Title: Gabapentin

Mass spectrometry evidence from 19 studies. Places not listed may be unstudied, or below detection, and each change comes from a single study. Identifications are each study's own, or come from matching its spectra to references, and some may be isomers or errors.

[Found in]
blood plasma (Homo sapiens) [5 studies]
blood serum (Homo sapiens) [4 studies]
stool (Homo sapiens) [2 studies]
feces (Homo sapiens) [2 studies]
urine (Homo sapiens) [2 studies]
river water (microbial community) [2 studies]
tibia (Homo sapiens) [1 study]
coastal seawater (microbial community) [1 study]
sewage sludge (microbial community) [1 study]
seawater (microbial community) [1 study]

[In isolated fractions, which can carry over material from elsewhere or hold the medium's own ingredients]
stromatolite barrage pool water, dissolved organic matter (microbial community) [1 study]
coastal seawater, dissolved organic matter (microbial community) [1 study]
seawater, PPL-extractable dissolved organic matter (microbial community) [1 study]
river water, PPL-extractable dissolved organic matter (microbial community) [1 study]
surf zone water, PPL-extractable dissolved organic matter (microbial community) [1 study]